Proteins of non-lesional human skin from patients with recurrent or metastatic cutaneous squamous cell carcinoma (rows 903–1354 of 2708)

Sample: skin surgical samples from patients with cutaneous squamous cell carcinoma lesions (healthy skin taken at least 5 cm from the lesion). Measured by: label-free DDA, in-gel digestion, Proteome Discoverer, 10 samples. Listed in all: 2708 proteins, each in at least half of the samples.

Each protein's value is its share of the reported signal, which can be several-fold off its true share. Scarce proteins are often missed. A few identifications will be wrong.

PTGES3: 49 ppm; UGDH: 49 ppm; HSPA2: 49 ppm; B2M: 49 ppm; C8G: 49 ppm; CFI: 49 ppm; PON1: 49 ppm; ECI1: 48 ppm; PARP1: 48 ppm.
SNRPB: 48 ppm; TARS1: 48 ppm; THBS1: 48 ppm; ETF1: 48 ppm; MRC2: 48 ppm; EWSR1: 48 ppm; OLA1: 48 ppm; SUN1: 48 ppm; RPL24: 47 ppm.
IGLV1-51: 47 ppm; C7: 47 ppm; SCP2: 47 ppm; MRC1: 47 ppm; NUDT5: 47 ppm; UBE2L3: 47 ppm; PARVA: 47 ppm; ADK: 47 ppm; EHD4: 47 ppm.
KRT18: 47 ppm; ATP5MF: 47 ppm; PSMD8: 47 ppm; PRPF19: 47 ppm; LGALS3BP: 47 ppm; HSD17B12: 47 ppm; PRPF8: 47 ppm; DCTN1: 46 ppm; LRRC47: 46 ppm.
PMM2: 46 ppm; TUBB6: 46 ppm; MT-ATP6: 46 ppm; PPP2R2A: 46 ppm; ELAVL1: 46 ppm; KRT78: 46 ppm; HMGB1: 46 ppm; ERP44: 46 ppm; DCTN2: 46 ppm.
ECHDC1: 45 ppm; EHD1: 45 ppm; AACS: 45 ppm; CD163: 45 ppm; EIF6: 45 ppm; NCKAP1: 45 ppm; MOGS: 45 ppm; ARF1: 45 ppm; IGHV4-34: 45 ppm.
POR: 45 ppm; Uncharacterized protein (A0A3B3ITX4): 45 ppm; PSMC5: 45 ppm; PEDS1-UBE2V1: 45 ppm; RHOT2: 45 ppm; S100A11: 45 ppm; EIF3I: 45 ppm; FKBP4: 45 ppm; C8B: 44 ppm.
PCMT1: 44 ppm; RAB1A: 44 ppm; LAMB2: 44 ppm; CD81: 44 ppm; GCN1: 44 ppm; HEXA: 44 ppm; SPCS2: 44 ppm; RALY: 44 ppm; PDLIM1: 44 ppm.
DUF3456 domain-containing protein (F8W031): 43 ppm; OXCT1: 43 ppm; SF3A1: 43 ppm; COL15A1: 43 ppm; RPS28: 43 ppm; SAR1A: 43 ppm; DCD: 43 ppm; NOP56: 43 ppm; CYRIB: 43 ppm.
NDUFS2: 43 ppm; MAT2A: 43 ppm; ATP6V1E1: 43 ppm; PSMA2: 43 ppm; PLD3: 43 ppm; DYNLL1: 42 ppm; TACSTD2: 42 ppm; IDH3A: 42 ppm; RPL35: 42 ppm.
ISOC1: 42 ppm; PSMD12: 42 ppm; IMPA2: 42 ppm; HNRNPF: 42 ppm; ABCE1: 42 ppm; EPX: 42 ppm; HPRT1: 42 ppm; NDUFA4: 42 ppm; LAMC2: 42 ppm.
AGPAT3: 42 ppm; SKP1: 41 ppm; DPP4: 41 ppm; IFI16: 41 ppm; ILK: 41 ppm; IGLV3-21: 41 ppm; VPS26A: 41 ppm; CPPED1: 41 ppm; LANCL1: 41 ppm.
DEFA1: 41 ppm; OAT: 41 ppm; RPS27L: 41 ppm; UPF1: 41 ppm; COMT: 41 ppm; XPNPEP1: 41 ppm; STRAP: 40 ppm; RPL36: 40 ppm; PPP1CB: 40 ppm.
SLC25A24: 40 ppm; KLKB1: 40 ppm; IGHV3-43D: 39 ppm; VPS33A: 39 ppm; LCN2: 39 ppm; IGKV1-5: 39 ppm; C1S: 39 ppm; PSMB5: 39 ppm; FUS: 39 ppm.
AKR1C2: 39 ppm; GNG12: 39 ppm; RPS26: 39 ppm; SLC3A2: 39 ppm; PTPRC: 39 ppm; SUN2: 39 ppm; TMEM33: 38 ppm; NDUFA9: 38 ppm; RCC2: 38 ppm.
C1R: 38 ppm; QDPR: 38 ppm; H6PD: 38 ppm; TWF1: 38 ppm; ITGB2: 38 ppm; NPC2: 38 ppm; IGHV3-74: 38 ppm; IKBIP: 38 ppm; PLA2G2A: 37 ppm.
ERO1A: 37 ppm; KRT3: 37 ppm; PC: 37 ppm; C4A: 37 ppm; BCAT2: 37 ppm; AP2B1: 37 ppm; NANS: 37 ppm; PFKM: 37 ppm; PSMB8: 37 ppm.
RTN3: 37 ppm; PCK2: 36 ppm; GNAI3: 36 ppm; PSMD14: 36 ppm; SYPL1: 36 ppm; RPS27: 36 ppm; DAD1: 36 ppm; GGT5: 36 ppm; DNPEP: 36 ppm.
TFRC: 36 ppm; C6: 36 ppm; DYNC1I2: 36 ppm; GET3: 36 ppm; SUCLA2: 36 ppm; SDHB: 36 ppm; CTSZ: 36 ppm; RTRAF: 35 ppm; TNKS1BP1: 35 ppm.
IARS2: 35 ppm; HSPE1: 35 ppm; PPP4C: 35 ppm; APPL1: 35 ppm; SERPINB9: 35 ppm; CES1: 35 ppm; KRT4: 34 ppm; ACOT9: 34 ppm; AOX1: 34 ppm.
CAPNS1: 34 ppm; EFHD2: 34 ppm; RECQL: 34 ppm; MLEC: 34 ppm; PALLD: 34 ppm; COX6C: 34 ppm; LPCAT2: 34 ppm; PSMB3: 33 ppm; IGHV3-7: 33 ppm.
DPP7: 33 ppm; SEC11A: 33 ppm; C1QBP: 33 ppm; VWA5A: 33 ppm; RAB18: 33 ppm; MYO1B: 33 ppm; SRSF2: 33 ppm; NCCRP1: 33 ppm; BUB3: 33 ppm.
CTSH: 33 ppm; TKFC: 33 ppm; FDXR: 33 ppm; TST: 32 ppm; SPCS3: 32 ppm; EFTUD2: 32 ppm; MCAM: 32 ppm; ACAT1: 32 ppm; CRAT: 32 ppm.
SLC2A1: 32 ppm; HLA-DRA: 32 ppm; FLNA: 32 ppm; ETHE1: 32 ppm; PGLYRP2: 32 ppm; SCRN2: 32 ppm; MARS1: 32 ppm; SLC25A12: 32 ppm; MGST3: 32 ppm.
MAOB: 32 ppm; SHMT1: 32 ppm; PROS1: 32 ppm; VAPA: 32 ppm; LAMB1: 31 ppm; CCAR2: 31 ppm; PURA: 31 ppm; PSMD7: 31 ppm; RRAS: 31 ppm.
NIBAN1: 31 ppm; PSMB7: 31 ppm; SEC23A: 31 ppm; RPL28: 31 ppm; PRKAR1A: 31 ppm; CTSV: 31 ppm; C1QA: 31 ppm; SUPT16H: 31 ppm; SRSF3: 31 ppm.
PFKP: 31 ppm; AHCYL1: 31 ppm; RTCB: 30 ppm; UQCRB: 30 ppm; SH3BGRL3: 30 ppm; NUDC: 30 ppm; PREP: 30 ppm; NDUFV2: 30 ppm; ACP1: 30 ppm.
PITHD1: 30 ppm; NSDHL: 30 ppm; SYNE2: 30 ppm; EIF3D: 30 ppm; SRPRB: 30 ppm; ME2: 29 ppm; HSPA6: 29 ppm; MAP4: 29 ppm; IPO5: 29 ppm.
H1-4: 29 ppm; IGLV1-47: 29 ppm; C1QB: 29 ppm; HNRNPUL1: 29 ppm; NME1: 29 ppm; JCHAIN: 29 ppm; SSR4: 29 ppm; SAA2-SAA4: 29 ppm; EIF1: 29 ppm.
SCFD1: 29 ppm; SNX2: 29 ppm; HNRNPH3: 29 ppm; DNAJC7: 29 ppm; UBE2I: 28 ppm; PAFAH1B2: 28 ppm; HUWE1: 28 ppm; Lethal(3)malignant brain tumor-like protein 1 (A0A590UK80): 28 ppm; PAFAH1B3: 28 ppm.
PUF60: 28 ppm; ITGAV: 28 ppm; KRT71: 28 ppm; IL18: 28 ppm; RPL21: 28 ppm; LARS1: 28 ppm; CPNE1: 28 ppm; CYBA: 28 ppm; GBE1: 28 ppm.
HDAC1: 28 ppm; TBCA: 28 ppm; REEP5: 28 ppm; GNPDA1: 28 ppm; RAB1B: 27 ppm; SERPINA6: 27 ppm; TFG: 27 ppm; ATP1B1: 27 ppm; NOP58: 27 ppm.
CAD: 27 ppm; DIABLO: 27 ppm; EML4: 27 ppm; UBA2: 27 ppm; ACTR1A: 27 ppm; FCGBP: 27 ppm; CD47: 27 ppm; COPS6: 27 ppm; DUT: 27 ppm.
EGFR: 27 ppm; CNP: 27 ppm; STT3B: 27 ppm; TAPBP: 27 ppm; SEC24C: 27 ppm; GART: 27 ppm; SUGT1: 27 ppm; BSG: 27 ppm; KLK10: 26 ppm.
MVD: 26 ppm; NUP93: 26 ppm; DDX6: 26 ppm; AQP1: 26 ppm; ENO2: 26 ppm; GJA1: 26 ppm; CKAP5: 26 ppm; LYPLA1: 26 ppm; MAPRE1: 26 ppm.
GGH: 26 ppm; DBNL: 26 ppm; CPVL: 26 ppm; EBP: 26 ppm; TMEM205: 26 ppm; RSL1D1: 26 ppm; MYO18A: 26 ppm; PLIN4: 26 ppm; CARS1: 26 ppm.
CALD1: 26 ppm; RPS7: 26 ppm; EIF3M: 26 ppm; CYBRD1: 26 ppm; TWF2: 26 ppm; TKTL1: 26 ppm; CLIP1: 25 ppm; TMX1: 25 ppm; KHDRBS1: 25 ppm.
SEPTIN10: 25 ppm; NID1: 25 ppm; SRM: 25 ppm; SSRP1: 25 ppm; SRSF7: 25 ppm; NIPSNAP3A: 25 ppm; TRIM25: 25 ppm; OPA1: 25 ppm; SLX4: 25 ppm.
RAB5C: 25 ppm; DDX21: 25 ppm; CNN1: 25 ppm; RPS15A: 25 ppm; SACM1L: 25 ppm; MAPK3: 24 ppm; CPA4: 24 ppm; EPHX2: 24 ppm; UBA6: 24 ppm.
H2AC25: 24 ppm; VPS13C: 24 ppm; ASAH1: 24 ppm; UTRN: 24 ppm; NME3: 24 ppm; DIAPH1: 24 ppm; NDUFA13: 24 ppm; IGHV3OR16-9: 24 ppm; TOMM70: 24 ppm.
C11orf54: 24 ppm; GUSB: 24 ppm; RPA1: 24 ppm; OGA: 24 ppm; ACAA1: 24 ppm; ERH: 24 ppm; CD36: 24 ppm; NIT2: 24 ppm; IGLV3-19: 24 ppm.
HNRNPDL: 24 ppm; KLK7: 24 ppm; CTHRC1: 23 ppm; ADPRS: 23 ppm; FAM83H: 23 ppm; HINT1: 23 ppm; PSMD9: 23 ppm; PEA15: 23 ppm; YKT6: 23 ppm.
ERMP1: 23 ppm; DDX39B: 23 ppm; PDLIM5: 23 ppm; GALK1: 23 ppm; DNAJB1: 23 ppm; ANP32A: 23 ppm; ATP2B4: 23 ppm; CBR3: 23 ppm; LPCAT3: 23 ppm.
PSMD4: 23 ppm; IGKV3D-20: 23 ppm; HSPH1: 23 ppm; MAT2B: 23 ppm; HINT2: 22 ppm; AP2A2: 22 ppm; LAMA4: 22 ppm; TGM1: 22 ppm; TNPO1: 22 ppm.
RANGAP1: 22 ppm; IMPA1: 22 ppm; PTGS1: 22 ppm; RPRD1B: 22 ppm; ARPC5L: 22 ppm; RPL36A: 22 ppm; NAE1: 22 ppm; SLC12A2: 22 ppm; HM13: 22 ppm.
PICALM: 22 ppm; NHERF1: 22 ppm; MAOA: 22 ppm; LONP1: 22 ppm; AWAT2: 22 ppm; GRB2: 22 ppm; MAGOHB: 22 ppm; SNU13: 22 ppm; LRG1: 22 ppm.
MPDU1: 22 ppm; FAH: 22 ppm; ERLIN2: 22 ppm; PTPN6: 22 ppm; FKBP5: 22 ppm; HIBADH: 22 ppm; GOLGA2: 22 ppm; ANG: 22 ppm; EIF3F: 22 ppm.
HMGCL: 22 ppm; NCSTN: 22 ppm; HK2: 22 ppm; CD207: 22 ppm; RANBP1: 21 ppm; SNX1: 21 ppm; LPP: 21 ppm; ARF6: 21 ppm; GYG1: 21 ppm.
FLII: 21 ppm; NAA15: 21 ppm; ANXA8L1: 21 ppm; RAP1GDS1: 21 ppm; CAB39: 21 ppm; PIP: 21 ppm; MTAP: 21 ppm; EPB42: 21 ppm; PACSIN2: 21 ppm.
RALA: 21 ppm; PDXK: 21 ppm; EIF2S2: 21 ppm; FUCA1: 21 ppm; SEPTIN8: 21 ppm; NAXE: 21 ppm; CHMP1B: 21 ppm; IST1: 21 ppm; RBBP4: 21 ppm.
IGLV3-10: 21 ppm; ZNF185: 21 ppm.